Sus scrofa LOC100512977 (KDEL motif-containing protein 2 isoform X9) [XP_003129882.1]

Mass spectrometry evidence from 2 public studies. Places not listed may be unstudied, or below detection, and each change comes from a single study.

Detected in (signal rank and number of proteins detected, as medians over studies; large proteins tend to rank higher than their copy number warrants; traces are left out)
  airway leukocytes	no. 1000 of 2400 (1 study)
  lung lower lobe	no. 1300 of 3200 (1 study)
  lung upper lobe	no. 1200 of 2900 (1 study)